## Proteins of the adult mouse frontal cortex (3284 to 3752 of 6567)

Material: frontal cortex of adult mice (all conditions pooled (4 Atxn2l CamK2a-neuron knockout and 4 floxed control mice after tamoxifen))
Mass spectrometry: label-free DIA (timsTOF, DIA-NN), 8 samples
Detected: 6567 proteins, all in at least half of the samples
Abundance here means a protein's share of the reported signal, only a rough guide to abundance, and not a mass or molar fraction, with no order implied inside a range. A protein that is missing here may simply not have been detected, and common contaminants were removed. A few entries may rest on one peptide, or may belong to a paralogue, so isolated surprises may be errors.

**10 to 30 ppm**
{"symbol": "AAMDC", "protein name": "", "organism": ""}
{"symbol": "ABCA1", "protein name": "", "organism": ""}
{"symbol": "ABCA5", "protein name": "", "organism": ""}
{"symbol": "ABCB1", "protein name": "", "organism": ""}
{"symbol": "ABCC8", "protein name": "", "organism": ""}
{"symbol": "ABHD17A", "protein name": "", "organism": ""}
{"symbol": "ABHD3", "protein name": "", "organism": ""}
{"symbol": "ACBD6", "protein name": "", "organism": ""}
{"symbol": "ACSS1", "protein name": "", "organism": ""}
{"symbol": "ACTBL2", "protein name": "", "organism": ""}
{"symbol": "ADAM9", "protein name": "", "organism": ""}
{"symbol": "ADCY1", "protein name": "", "organism": ""}
{"symbol": "ADPRS", "protein name": "", "organism": ""}
{"symbol": "AGO1", "protein name": "", "organism": ""}
{"symbol": "AIF1", "protein name": "", "organism": ""}
{"symbol": "AIMP1", "protein name": "", "organism": ""}
{"symbol": "AKR7A2", "protein name": "", "organism": ""}
{"symbol": "AMOT", "protein name": "", "organism": ""}
{"symbol": "ANAPC4", "protein name": "", "organism": ""}
{"symbol": "ANXA4", "protein name": "", "organism": ""}
{"symbol": "APEH", "protein name": "", "organism": ""}
{"symbol": "ARC", "protein name": "", "organism": ""}
{"symbol": "ARHGAP25", "protein name": "", "organism": ""}
{"symbol": "ARHGAP31", "protein name": "", "organism": ""}
{"symbol": "ARHGEF1", "protein name": "", "organism": ""}
{"symbol": "ARL5A", "protein name": "", "organism": ""}
{"symbol": "ARMCX3", "protein name": "", "organism": ""}
{"symbol": "ARSB", "protein name": "", "organism": ""}
{"symbol": "ATP5MK", "protein name": "", "organism": ""}
{"symbol": "ATP6AP1", "protein name": "", "organism": ""}
{"symbol": "ATPAF2", "protein name": "", "organism": ""}
{"symbol": "BBS1", "protein name": "", "organism": ""}
{"symbol": "BCL11B", "protein name": "", "organism": ""}
{"symbol": "BICD1", "protein name": "", "organism": ""}
{"symbol": "BICD2", "protein name": "", "organism": ""}
{"symbol": "BLTP2", "protein name": "", "organism": ""}
{"symbol": "BMERB1", "protein name": "", "organism": ""}
{"symbol": "BPGM", "protein name": "", "organism": ""}
{"symbol": "C1QTNF4", "protein name": "", "organism": ""}
{"symbol": "C20orf27", "protein name": "", "organism": ""}
{"symbol": "C9orf72", "protein name": "", "organism": ""}
{"symbol": "CAB39L", "protein name": "", "organism": ""}
{"symbol": "CACNG4", "protein name": "", "organism": ""}
{"symbol": "CAD", "protein name": "", "organism": ""}
{"symbol": "CAMTA2", "protein name": "", "organism": ""}
{"symbol": "CAPN1", "protein name": "", "organism": ""}
{"symbol": "CBLN4", "protein name": "", "organism": ""}
{"symbol": "CCDC90B", "protein name": "", "organism": ""}
{"symbol": "CDH6", "protein name": "", "organism": ""}
{"symbol": "CDKN2AIP", "protein name": "", "organism": ""}
{"symbol": "CDS1", "protein name": "", "organism": ""}
{"symbol": "CEP152", "protein name": "", "organism": ""}
{"symbol": "CHAT", "protein name": "", "organism": ""}
{"symbol": "CHD5", "protein name": "", "organism": ""}
{"symbol": "CHM", "protein name": "", "organism": ""}
{"symbol": "CHST2", "protein name": "", "organism": ""}
{"symbol": "CIAO1", "protein name": "", "organism": ""}
{"symbol": "CIAO2B", "protein name": "", "organism": ""}
{"symbol": "CLCN6", "protein name": "", "organism": ""}
{"symbol": "CLPP", "protein name": "", "organism": ""}
{"symbol": "CLPX", "protein name": "", "organism": ""}
{"symbol": "CMC4", "protein name": "", "organism": ""}
{"symbol": "CNN1", "protein name": "", "organism": ""}
{"symbol": "CNNM1", "protein name": "", "organism": ""}
{"symbol": "CNNM3", "protein name": "", "organism": ""}
{"symbol": "CNPY3", "protein name": "", "organism": ""}
{"symbol": "COA7", "protein name": "", "organism": ""}
{"symbol": "COQ3", "protein name": "", "organism": ""}
{"symbol": "COQ6", "protein name": "", "organism": ""}
{"symbol": "COQ8A", "protein name": "", "organism": ""}
{"symbol": "CPEB4", "protein name": "", "organism": ""}
{"symbol": "CPNE7", "protein name": "", "organism": ""}
{"symbol": "CPNE8", "protein name": "", "organism": ""}
{"symbol": "CPNE9", "protein name": "", "organism": ""}
{"symbol": "CPOX", "protein name": "", "organism": ""}
{"symbol": "CRACDL", "protein name": "", "organism": ""}
{"symbol": "CROCC", "protein name": "", "organism": ""}
{"symbol": "CRYL1", "protein name": "", "organism": ""}
{"symbol": "CSMD3", "protein name": "", "organism": ""}
{"symbol": "CSNK1A1", "protein name": "", "organism": ""}
{"symbol": "CSPG4", "protein name": "", "organism": ""}
{"symbol": "CSRP2", "protein name": "", "organism": ""}
{"symbol": "CTPS2", "protein name": "", "organism": ""}
{"symbol": "CTTNBP2NL", "protein name": "", "organism": ""}
{"symbol": "CWC15", "protein name": "", "organism": ""}
{"symbol": "CXADR", "protein name": "", "organism": ""}
{"symbol": "CYTH3", "protein name": "", "organism": ""}
{"symbol": "CZIB", "protein name": "", "organism": ""}
{"symbol": "DDX39A", "protein name": "", "organism": ""}
{"symbol": "DDX50", "protein name": "", "organism": ""}
{"symbol": "DENND1A", "protein name": "", "organism": ""}
{"symbol": "DES", "protein name": "", "organism": ""}
{"symbol": "DIP2A", "protein name": "", "organism": ""}
{"symbol": "DMAP1", "protein name": "", "organism": ""}
{"symbol": "DNAJB5", "protein name": "", "organism": ""}
{"symbol": "DNAJC19", "protein name": "", "organism": ""}
{"symbol": "DNAJC3", "protein name": "", "organism": ""}
{"symbol": "DNAL4", "protein name": "", "organism": ""}
{"symbol": "DNER", "protein name": "", "organism": ""}
{"symbol": "DOK6", "protein name": "", "organism": ""}
{"symbol": "DSTYK", "protein name": "", "organism": ""}
{"symbol": "DYNLL1", "protein name": "", "organism": ""}
{"symbol": "DYNLT1", "protein name": "", "organism": ""}
{"symbol": "EDC4", "protein name": "", "organism": ""}
{"symbol": "EDF1", "protein name": "", "organism": ""}
{"symbol": "EFL1", "protein name": "", "organism": ""}
{"symbol": "EFNB1", "protein name": "", "organism": ""}
{"symbol": "EFNB2", "protein name": "", "organism": ""}
{"symbol": "EGFR", "protein name": "", "organism": ""}
{"symbol": "EGLN1", "protein name": "", "organism": ""}
{"symbol": "EGR1", "protein name": "", "organism": ""}
{"symbol": "EIF2B2", "protein name": "", "organism": ""}
{"symbol": "EIF5A", "protein name": "", "organism": ""}
{"symbol": "ELP3", "protein name": "", "organism": ""}
{"symbol": "EML4", "protein name": "", "organism": ""}
{"symbol": "ENPP2", "protein name": "", "organism": ""}
{"symbol": "EPHB3", "protein name": "", "organism": ""}
{"symbol": "EVA1A", "protein name": "", "organism": ""}
{"symbol": "EVI5L", "protein name": "", "organism": ""}
{"symbol": "EXOC6", "protein name": "", "organism": ""}
{"symbol": "EXOSC9", "protein name": "", "organism": ""}
{"symbol": "F8A3", "protein name": "", "organism": ""}
{"symbol": "FAM120C", "protein name": "Constitutive coactivator of PPAR-gamma-like protein 2 isoform X1", "organism": "Odobenus rosmarus"}
{"symbol": "FDPS", "protein name": "", "organism": ""}
{"symbol": "FEN1", "protein name": "", "organism": ""}
{"symbol": "FHIP1B", "protein name": "", "organism": ""}
{"symbol": "FLAD1", "protein name": "", "organism": ""}
{"symbol": "FLRT3", "protein name": "", "organism": ""}
{"symbol": "FUBP3", "protein name": "", "organism": ""}
{"symbol": "GALK2", "protein name": "", "organism": ""}
{"symbol": "GALNT16", "protein name": "", "organism": ""}
{"symbol": "GARNL3", "protein name": "", "organism": ""}
{"symbol": "GATD1", "protein name": "", "organism": ""}
{"symbol": "GBF1", "protein name": "", "organism": ""}
{"symbol": "GCC2", "protein name": "", "organism": ""}
{"symbol": "GDE1", "protein name": "", "organism": ""}
{"symbol": "GIPC2", "protein name": "", "organism": ""}
{"symbol": "GNA12", "protein name": "", "organism": ""}
{"symbol": "GNB3", "protein name": "", "organism": ""}
{"symbol": "GNPDA1", "protein name": "", "organism": ""}
{"symbol": "GNPDA2", "protein name": "", "organism": ""}
{"symbol": "GOLGA2", "protein name": "", "organism": ""}
{"symbol": "GPT", "protein name": "", "organism": ""}
{"symbol": "GRAMD4", "protein name": "", "organism": ""}
{"symbol": "GRID1", "protein name": "", "organism": ""}
{"symbol": "GRIK2", "protein name": "", "organism": ""}
{"symbol": "GSDME", "protein name": "", "organism": ""}
{"symbol": "GSS", "protein name": "", "organism": ""}
{"symbol": "GTDC1", "protein name": "", "organism": ""}
{"symbol": "GTF2F2", "protein name": "", "organism": ""}
{"symbol": "GTF3C4", "protein name": "", "organism": ""}
{"symbol": "GUCY1A1", "protein name": "", "organism": ""}
{"symbol": "GULP1", "protein name": "", "organism": ""}
{"symbol": "GYG1", "protein name": "", "organism": ""}
{"symbol": "GYS1", "protein name": "", "organism": ""}
{"symbol": "H1-4", "protein name": "", "organism": ""}
{"symbol": "HAPLN4", "protein name": "", "organism": ""}
{"symbol": "HAX1", "protein name": "", "organism": ""}
{"symbol": "HCLS1", "protein name": "", "organism": ""}
{"symbol": "HDAC2", "protein name": "", "organism": ""}
{"symbol": "HDAC5", "protein name": "", "organism": ""}
{"symbol": "HEATR5B", "protein name": "", "organism": ""}
{"symbol": "HEBP1", "protein name": "", "organism": ""}
{"symbol": "HERC1", "protein name": "", "organism": ""}
{"symbol": "HEXA", "protein name": "", "organism": ""}
{"symbol": "HKDC1", "protein name": "", "organism": ""}
{"symbol": "HMG20A", "protein name": "", "organism": ""}
{"symbol": "HS1BP3", "protein name": "", "organism": ""}
{"symbol": "HSDL1", "protein name": "", "organism": ""}
{"symbol": "HTATSF1", "protein name": "", "organism": ""}
{"symbol": "HTRA2", "protein name": "", "organism": ""}
{"symbol": "HYPK", "protein name": "", "organism": ""}
{"symbol": "ICA1", "protein name": "", "organism": ""}
{"symbol": "ICMT", "protein name": "", "organism": ""}
{"symbol": "IDS", "protein name": "", "organism": ""}
{"symbol": "INIP", "protein name": "", "organism": ""}
{"symbol": "INSR", "protein name": "", "organism": ""}
{"symbol": "IQGAP2", "protein name": "", "organism": ""}
{"symbol": "IRF2BPL", "protein name": "", "organism": ""}
{"symbol": "ISOC1", "protein name": "", "organism": ""}
{"symbol": "ITIH2", "protein name": "", "organism": ""}
{"symbol": "ITIH3", "protein name": "", "organism": ""}
{"symbol": "JAKMIP1", "protein name": "", "organism": ""}
{"symbol": "JMY", "protein name": "", "organism": ""}
{"symbol": "JUP", "protein name": "", "organism": ""}
{"symbol": "KAZN", "protein name": "", "organism": ""}
{"symbol": "KCNA3", "protein name": "", "organism": ""}
{"symbol": "KCNA4", "protein name": "", "organism": ""}
{"symbol": "KCNQ5", "protein name": "", "organism": ""}
{"symbol": "KCNT1", "protein name": "", "organism": ""}
{"symbol": "KCTD2", "protein name": "", "organism": ""}
{"symbol": "KCTD8", "protein name": "", "organism": ""}
{"symbol": "KIF1B", "protein name": "", "organism": ""}
{"symbol": "KIF3C", "protein name": "", "organism": ""}
{"symbol": "KIFC2", "protein name": "", "organism": ""}
{"symbol": "KLHL22", "protein name": "", "organism": ""}
{"symbol": "KLHL3", "protein name": "", "organism": ""}
{"symbol": "KNG1", "protein name": "", "organism": ""}
{"symbol": "L2HGDH", "protein name": "", "organism": ""}
{"symbol": "LAMA1", "protein name": "", "organism": ""}
{"symbol": "LARP7", "protein name": "", "organism": ""}
{"symbol": "LEO1", "protein name": "", "organism": ""}
{"symbol": "LMAN1", "protein name": "", "organism": ""}
{"symbol": "LMAN2L", "protein name": "", "organism": ""}
{"symbol": "LPIN2", "protein name": "", "organism": ""}
{"symbol": "LRFN2", "protein name": "", "organism": ""}
{"symbol": "LRP1B", "protein name": "", "organism": ""}
{"symbol": "LRRC8C", "protein name": "", "organism": ""}
{"symbol": "LSM14A", "protein name": "", "organism": ""}
{"symbol": "LUZP1", "protein name": "", "organism": ""}
{"symbol": "LYAR", "protein name": "", "organism": ""}
{"symbol": "LZIC", "protein name": "", "organism": ""}
{"symbol": "MAP2K7", "protein name": "", "organism": ""}
{"symbol": "MAP3K10", "protein name": "", "organism": ""}
{"symbol": "MAP3K4", "protein name": "", "organism": ""}
{"symbol": "MAP3K5", "protein name": "", "organism": ""}
{"symbol": "MAP3K7", "protein name": "", "organism": ""}
{"symbol": "MAP7", "protein name": "", "organism": ""}
{"symbol": "MAPK9", "protein name": "", "organism": ""}
{"symbol": "MB21D2", "protein name": "", "organism": ""}
{"symbol": "MCEE", "protein name": "", "organism": ""}
{"symbol": "MDGA2", "protein name": "", "organism": ""}
{"symbol": "MEA1", "protein name": "", "organism": ""}
{"symbol": "MED1", "protein name": "", "organism": ""}
{"symbol": "MFAP1", "protein name": "", "organism": ""}
{"symbol": "MICALL1", "protein name": "", "organism": ""}
{"symbol": "MOB4", "protein name": "", "organism": ""}
{"symbol": "MOBP", "protein name": "", "organism": ""}
{"symbol": "MPDZ", "protein name": "", "organism": ""}
{"symbol": "MRPL14", "protein name": "", "organism": ""}
{"symbol": "MRPL2", "protein name": "", "organism": ""}
{"symbol": "MRPL22", "protein name": "", "organism": ""}
{"symbol": "MRPL40", "protein name": "", "organism": ""}
{"symbol": "MRPL41", "protein name": "", "organism": ""}
{"symbol": "MRPS22", "protein name": "", "organism": ""}
{"symbol": "MSRA", "protein name": "", "organism": ""}
{"symbol": "MTARC2", "protein name": "", "organism": ""}
{"symbol": "MTCL1", "protein name": "", "organism": ""}
{"symbol": "MTMR12", "protein name": "", "organism": ""}
{"symbol": "MTREX", "protein name": "", "organism": ""}
{"symbol": "MVB12B", "protein name": "", "organism": ""}
{"symbol": "MYL9", "protein name": "", "organism": ""}
{"symbol": "NAGA", "protein name": "", "organism": ""}
{"symbol": "NBAS", "protein name": "", "organism": ""}
{"symbol": "NCOA2", "protein name": "", "organism": ""}
{"symbol": "NCOA5", "protein name": "", "organism": ""}
{"symbol": "NDUFAF6", "protein name": "", "organism": ""}
{"symbol": "NDUFAF8", "protein name": "", "organism": ""}
{"symbol": "NEK9", "protein name": "", "organism": ""}
{"symbol": "NELFB", "protein name": "", "organism": ""}
{"symbol": "NEXN", "protein name": "", "organism": ""}
{"symbol": "NFAT5", "protein name": "", "organism": ""}
{"symbol": "NID1", "protein name": "", "organism": ""}
{"symbol": "NOCT", "protein name": "", "organism": ""}
{"symbol": "NOSIP", "protein name": "", "organism": ""}
{"symbol": "NQO2", "protein name": "", "organism": ""}
{"symbol": "NT5M", "protein name": "", "organism": ""}
{"symbol": "NTNG2", "protein name": "", "organism": ""}
{"symbol": "NUDT11", "protein name": "", "organism": ""}
{"symbol": "NUP153", "protein name": "", "organism": ""}
{"symbol": "NUP210", "protein name": "", "organism": ""}
{"symbol": "ODR4", "protein name": "", "organism": ""}
{"symbol": "OLFM2", "protein name": "", "organism": ""}
{"symbol": "OLFM3", "protein name": "", "organism": ""}
{"symbol": "OPHN1", "protein name": "", "organism": ""}
{"symbol": "OTUD7A", "protein name": "", "organism": ""}
{"symbol": "OXNAD1", "protein name": "", "organism": ""}
{"symbol": "PAG1", "protein name": "", "organism": ""}
{"symbol": "PALLD", "protein name": "", "organism": ""}
{"symbol": "PALS1", "protein name": "", "organism": ""}
{"symbol": "PANK1", "protein name": "", "organism": ""}
{"symbol": "PANK2", "protein name": "", "organism": ""}
{"symbol": "PBDC1", "protein name": "", "organism": ""}
{"symbol": "PCIF1", "protein name": "", "organism": ""}
{"symbol": "PCNA", "protein name": "", "organism": ""}
{"symbol": "PDE6D", "protein name": "", "organism": ""}
{"symbol": "PDPK1", "protein name": "", "organism": ""}
{"symbol": "PDXDC1", "protein name": "", "organism": ""}
{"symbol": "PDXP", "protein name": "", "organism": ""}
{"symbol": "PEAK1", "protein name": "", "organism": ""}
{"symbol": "PFKFB2", "protein name": "", "organism": ""}
{"symbol": "PGM2", "protein name": "", "organism": ""}
{"symbol": "PGS1", "protein name": "", "organism": ""}
{"symbol": "PHF14", "protein name": "", "organism": ""}
{"symbol": "PHLDA1", "protein name": "", "organism": ""}
{"symbol": "PHLDB1", "protein name": "", "organism": ""}
{"symbol": "PIGS", "protein name": "", "organism": ""}
{"symbol": "PIGT", "protein name": "", "organism": ""}
{"symbol": "PIK3R2", "protein name": "", "organism": ""}
{"symbol": "PIP5K1A", "protein name": "", "organism": ""}
{"symbol": "PKN1", "protein name": "", "organism": ""}
{"symbol": "PLA2G6", "protein name": "", "organism": ""}
{"symbol": "PLEKHA1", "protein name": "", "organism": ""}
{"symbol": "PLEKHG5", "protein name": "", "organism": ""}
{"symbol": "PLXNA3", "protein name": "", "organism": ""}
{"symbol": "PNPT1", "protein name": "", "organism": ""}
{"symbol": "POLR2B", "protein name": "", "organism": ""}
{"symbol": "POLR2F", "protein name": "", "organism": ""}
{"symbol": "POLR2I", "protein name": "", "organism": ""}
{"symbol": "POLR2L", "protein name": "", "organism": ""}
{"symbol": "POP7", "protein name": "", "organism": ""}
{"symbol": "PPAT", "protein name": "", "organism": ""}
{"symbol": "PPIL3", "protein name": "", "organism": ""}
{"symbol": "PPIL4", "protein name": "", "organism": ""}
{"symbol": "PPIP5K2", "protein name": "", "organism": ""}
{"symbol": "PPP2R2B", "protein name": "", "organism": ""}
{"symbol": "PPP3CC", "protein name": "", "organism": ""}
{"symbol": "PPP4R4", "protein name": "", "organism": ""}
{"symbol": "PRELP", "protein name": "", "organism": ""}
{"symbol": "PRKAA1", "protein name": "", "organism": ""}
{"symbol": "PRKACA", "protein name": "", "organism": ""}
{"symbol": "PRODH", "protein name": "", "organism": ""}
{"symbol": "PRORSD1P", "protein name": "", "organism": ""}
{"symbol": "PRRC2B", "protein name": "", "organism": ""}
{"symbol": "PTBP1", "protein name": "", "organism": ""}
{"symbol": "PTGR3", "protein name": "", "organism": ""}
{"symbol": "PTP4A1", "protein name": "", "organism": ""}
{"symbol": "PTPMT1", "protein name": "", "organism": ""}
{"symbol": "PTPN1", "protein name": "", "organism": ""}
{"symbol": "PYCR2", "protein name": "", "organism": ""}
{"symbol": "QARS1", "protein name": "", "organism": ""}
{"symbol": "R3HDM1", "protein name": "", "organism": ""}
{"symbol": "RAB33A", "protein name": "", "organism": ""}
{"symbol": "RABIF", "protein name": "", "organism": ""}
{"symbol": "RALBP1", "protein name": "", "organism": ""}
{"symbol": "RANBP2", "protein name": "", "organism": ""}
{"symbol": "RAP2C", "protein name": "", "organism": ""}
{"symbol": "RAPGEF1", "protein name": "", "organism": ""}
{"symbol": "RASGRP2", "protein name": "", "organism": ""}
{"symbol": "RASSF2", "protein name": "", "organism": ""}
{"symbol": "RASSF5", "protein name": "", "organism": ""}
{"symbol": "RBM12", "protein name": "", "organism": ""}
{"symbol": "RBM17", "protein name": "", "organism": ""}
{"symbol": "RBM22", "protein name": "", "organism": ""}
{"symbol": "RBM3", "protein name": "", "organism": ""}
{"symbol": "RBSN", "protein name": "", "organism": ""}
{"symbol": "RGS20", "protein name": "", "organism": ""}
{"symbol": "RHOC", "protein name": "", "organism": ""}
{"symbol": "RIT2", "protein name": "", "organism": ""}
{"symbol": "RNF114", "protein name": "", "organism": ""}
{"symbol": "RNMT", "protein name": "", "organism": ""}
{"symbol": "ROCK1", "protein name": "", "organism": ""}
{"symbol": "RP2", "protein name": "", "organism": ""}
{"symbol": "RPS6KA1", "protein name": "", "organism": ""}
{"symbol": "RPS6KC1", "protein name": "", "organism": ""}
{"symbol": "RRAGC", "protein name": "", "organism": ""}
{"symbol": "RTKN", "protein name": "", "organism": ""}
{"symbol": "RTN4IP1", "protein name": "", "organism": ""}
{"symbol": "RUFY2", "protein name": "", "organism": ""}
{"symbol": "RUNDC3B", "protein name": "", "organism": ""}
{"symbol": "S100a16", "protein name": "Protein S100", "organism": "Cephalopterus ornatus"}
{"symbol": "S100A6", "protein name": "", "organism": ""}
{"symbol": "SBNO1", "protein name": "", "organism": ""}
{"symbol": "SCARB2", "protein name": "", "organism": ""}
{"symbol": "SCN3B", "protein name": "", "organism": ""}
{"symbol": "SDK2", "protein name": "", "organism": ""}
{"symbol": "SEC11C", "protein name": "", "organism": ""}
{"symbol": "SEC14L1", "protein name": "", "organism": ""}
{"symbol": "SEMA4B", "protein name": "", "organism": ""}
{"symbol": "SEPTIN10", "protein name": "", "organism": ""}
{"symbol": "SERINC1", "protein name": "", "organism": ""}
{"symbol": "SF3B4", "protein name": "", "organism": ""}
{"symbol": "SH3BP5L", "protein name": "", "organism": ""}
{"symbol": "SHF", "protein name": "", "organism": ""}
{"symbol": "SHTN1", "protein name": "", "organism": ""}
{"symbol": "SIDT1", "protein name": "", "organism": ""}
{"symbol": "SLC18A2", "protein name": "", "organism": ""}
{"symbol": "SLC24A3", "protein name": "", "organism": ""}
{"symbol": "SLC25A44", "protein name": "", "organism": ""}
{"symbol": "SLC4A5", "protein name": "", "organism": ""}
{"symbol": "SLC4A8", "protein name": "", "organism": ""}
{"symbol": "SLC6A3", "protein name": "", "organism": ""}
{"symbol": "SLU7", "protein name": "", "organism": ""}
{"symbol": "SMARCA5", "protein name": "", "organism": ""}
{"symbol": "SMARCD2", "protein name": "", "organism": ""}
{"symbol": "SMCR8", "protein name": "", "organism": ""}
{"symbol": "SMIM20", "protein name": "", "organism": ""}
{"symbol": "SNRPA1", "protein name": "", "organism": ""}
{"symbol": "SNTB2", "protein name": "", "organism": ""}
{"symbol": "SNX15", "protein name": "", "organism": ""}
{"symbol": "SNX18", "protein name": "", "organism": ""}
{"symbol": "SPCS2", "protein name": "", "organism": ""}
{"symbol": "SRPK1", "protein name": "", "organism": ""}
{"symbol": "SSTR2", "protein name": "", "organism": ""}
{"symbol": "STARD7", "protein name": "", "organism": ""}
{"symbol": "STAU2", "protein name": "", "organism": ""}
{"symbol": "STK11", "protein name": "", "organism": ""}
{"symbol": "STK26", "protein name": "", "organism": ""}
{"symbol": "STRADA", "protein name": "", "organism": ""}
{"symbol": "STRIP1", "protein name": "", "organism": ""}
{"symbol": "STX8", "protein name": "", "organism": ""}
{"symbol": "SUPT6H", "protein name": "", "organism": ""}
{"symbol": "SWAP70", "protein name": "", "organism": ""}
{"symbol": "SYT13", "protein name": "", "organism": ""}
{"symbol": "SYT6", "protein name": "", "organism": ""}
{"symbol": "TAFA1", "protein name": "", "organism": ""}
{"symbol": "TAX1BP1", "protein name": "", "organism": ""}
{"symbol": "TBC1D13", "protein name": "", "organism": ""}
{"symbol": "TBC1D15", "protein name": "", "organism": ""}
{"symbol": "TBC1D17", "protein name": "", "organism": ""}
{"symbol": "TBK1", "protein name": "", "organism": ""}
{"symbol": "TENM1", "protein name": "", "organism": ""}
{"symbol": "TEX2", "protein name": "", "organism": ""}
{"symbol": "THOC3", "protein name": "", "organism": ""}
{"symbol": "THUMPD1", "protein name": "", "organism": ""}
{"symbol": "TIMM8B", "protein name": "", "organism": ""}
{"symbol": "TMED5", "protein name": "", "organism": ""}
{"symbol": "TMEM132B", "protein name": "Transmembrane protein 132B", "organism": "Canis lupus"}
{"symbol": "TMEM161B", "protein name": "Transmembrane protein 161B", "organism": "Phocoena sinus"}
{"symbol": "Tmem163", "protein name": "Transmembrane protein 163", "organism": "Mesembrinibis cayennensis"}
{"symbol": "Tmem167a", "protein name": "Protein kish", "organism": "Cricetulus griseus"}
{"symbol": "TMEM177", "protein name": "Transmembrane protein 177", "organism": "Nothobranchius rachovii"}
{"symbol": "TMEM87A", "protein name": "", "organism": ""}
{"symbol": "TMUB1", "protein name": "", "organism": ""}
{"symbol": "TNKS1BP1", "protein name": "", "organism": ""}
{"symbol": "TNRC6B", "protein name": "", "organism": ""}
{"symbol": "TNS1", "protein name": "", "organism": ""}
{"symbol": "TOMM6", "protein name": "", "organism": ""}
{"symbol": "TOMM7", "protein name": "", "organism": ""}
{"symbol": "TP53BP1", "protein name": "", "organism": ""}
{"symbol": "TRA2A", "protein name": "", "organism": ""}
{"symbol": "TRAPPC11", "protein name": "", "organism": ""}
{"symbol": "TRAPPC2L", "protein name": "", "organism": ""}
{"symbol": "TRIM23", "protein name": "", "organism": ""}
{"symbol": "TRIM67", "protein name": "", "organism": ""}
{"symbol": "TRPM3", "protein name": "", "organism": ""}
{"symbol": "TSC1", "protein name": "", "organism": ""}
{"symbol": "TTC3", "protein name": "", "organism": ""}
{"symbol": "TTLL5", "protein name": "", "organism": ""}
{"symbol": "TTPAL", "protein name": "", "organism": ""}
{"symbol": "TTYH3", "protein name": "", "organism": ""}
{"symbol": "TXLNA", "protein name": "", "organism": ""}
{"symbol": "UBASH3B", "protein name": "", "organism": ""}
{"symbol": "UBE2D3", "protein name": "", "organism": ""}
{"symbol": "UBE2G1", "protein name": "", "organism": ""}
{"symbol": "UBE2H", "protein name": "", "organism": ""}
{"symbol": "UBE3C", "protein name": "", "organism": ""}
{"symbol": "UBLCP1", "protein name": "", "organism": ""}
{"symbol": "UBP1", "protein name": "", "organism": ""}
{"symbol": "UBXN7", "protein name": "", "organism": ""}
{"symbol": "UFL1", "protein name": "", "organism": ""}
{"symbol": "UFSP2", "protein name": "", "organism": ""}
{"symbol": "UNC5A", "protein name": "", "organism": ""}
{"symbol": "UNK", "protein name": "", "organism": ""}
{"symbol": "UROD", "protein name": "", "organism": ""}
{"symbol": "VLDLR", "protein name": "", "organism": ""}
{"symbol": "VPS8", "protein name": "", "organism": ""}
{"symbol": "VPS9D1", "protein name": "", "organism": ""}
{"symbol": "WDR11", "protein name": "", "organism": ""}
{"symbol": "WDR20", "protein name": "", "organism": ""}
{"symbol": "WDR45", "protein name": "", "organism": ""}
{"symbol": "WDR45B", "protein name": "", "organism": ""}
{"symbol": "WIPF2", "protein name": "", "organism": ""}
{"symbol": "WIPF3", "protein name": "", "organism": ""}
{"symbol": "WIPI2", "protein name": "", "organism": ""}
{"symbol": "WRNIP1", "protein name": "", "organism": ""}
{"symbol": "WTAP", "protein name": "", "organism": ""}
{"symbol": "WWC1", "protein name": "", "organism": ""}
{"symbol": "XPR1", "protein name": "", "organism": ""}
{"symbol": "YAP1", "protein name": "", "organism": ""}
{"symbol": "YES1", "protein name": "", "organism": ""}
{"symbol": "ZC3H14", "protein name": "", "organism": ""}
{"symbol": "ZC3H7B", "protein name": "", "organism": ""}
{"symbol": "ZFYVE21", "protein name": "", "organism": ""}
{"symbol": "ZHX1", "protein name": "", "organism": ""}
{"symbol": "ZMPSTE24", "protein name": "", "organism": ""}
{"symbol": "ZMYM4", "protein name": "", "organism": ""}
{"symbol": "ZNF22", "protein name": "", "organism": ""}
{"symbol": "ZNF365", "protein name": "", "organism": ""}